# Glycine max Large ribosomal subunit protein uL6 N-terminal domain-containing protein (LOC100809343)

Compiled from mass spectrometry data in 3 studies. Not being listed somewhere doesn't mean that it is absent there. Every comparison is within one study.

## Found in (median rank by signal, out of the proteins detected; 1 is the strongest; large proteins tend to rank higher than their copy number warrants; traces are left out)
- tempeh (microbial community with Glycine max) — rank 380 of 1100 (1 study)
- tofu — rank 760 of 1300 (1 study)
- seed — rank 1700 of 3500 (1 study)
- root — rank 2400 of 5500 (1 study)